## Grm2 (Metabotropic glutamate receptor 2), Rattus norvegicus [P31421]

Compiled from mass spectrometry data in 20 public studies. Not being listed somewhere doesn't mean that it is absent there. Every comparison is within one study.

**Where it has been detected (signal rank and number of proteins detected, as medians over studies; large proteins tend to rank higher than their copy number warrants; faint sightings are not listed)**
• frontal cortex; rank 830 of 5800 (2 studies, 550 to 1100)
• medial prefrontal cortex; rank 820 of 4500 (1 study)
• hippocampus; rank 1500 of 5000 (6 studies, 1100 to 2600)
• brain; rank 1300 of 3400 (6 studies, 990 to 4000)
• nucleus accumbens; rank 2000 of 5900 (2 studies, 1300 to 2700)
• neocortex; rank 1800 of 3300 (1 study)
• cerebellum molecular layer; rank 2700 of 5100 (1 study)
• medial amygdala; rank 2900 of 4500 (1 study)

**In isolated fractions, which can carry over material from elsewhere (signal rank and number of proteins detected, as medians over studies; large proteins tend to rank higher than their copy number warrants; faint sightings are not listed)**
• prefrontal cortex, synaptosomes; rank 290 of 1800 (1 study)
• frontal cortex, synaptosomes; rank 740 of 6700 (1 study)
• brain, synaptic vesicles; rank 800 of 3200 (1 study)

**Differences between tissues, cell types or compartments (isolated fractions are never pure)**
• Rattus norvegicus | liver vs brain | quantified only in brain (n=8, technical repeats)